## LOC_Os12g34860 phenylalanine--tRNA ligase in Oryza sativa

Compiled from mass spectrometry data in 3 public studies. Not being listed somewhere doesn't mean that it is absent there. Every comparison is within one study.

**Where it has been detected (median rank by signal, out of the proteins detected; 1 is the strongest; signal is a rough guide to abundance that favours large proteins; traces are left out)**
* leaf  no. 1200 of 4500 (2 studies, 650 to 1800)
* shoot  no. 1900 of 4300 (1 study)
* leaf (Oryza sativa with Magnaporthe oryzae)  no. 1500 of 2300 (1 study)
* shoot (Oryza sativa with Rhizoctonia solani)  no. 2200 of 4300 (1 study)